**TVAG_101260 (Rab32, putative) in Trichomonas vaginalis**

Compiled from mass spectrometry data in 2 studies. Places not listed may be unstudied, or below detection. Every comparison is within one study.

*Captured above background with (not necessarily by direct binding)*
- anti-HA pull-downs from Trichomonas vaginalis T1 cells | HA-Porin2 pull-down vs wild-type control pull-down | quantified only in Porin2 bait (n=3)
- anti-HA pull-downs from hydrogenosomes of Trichomonas vaginalis cultured cells | Tom36 pull-down vs wild-type control, crosslinked | 2.8x (n=4)
- anti-HA pull-downs from hydrogenosomes of Trichomonas vaginalis cultured cells | Sam50-HA pull-down vs wild-type control, crosslinked | 3.1x (n=4)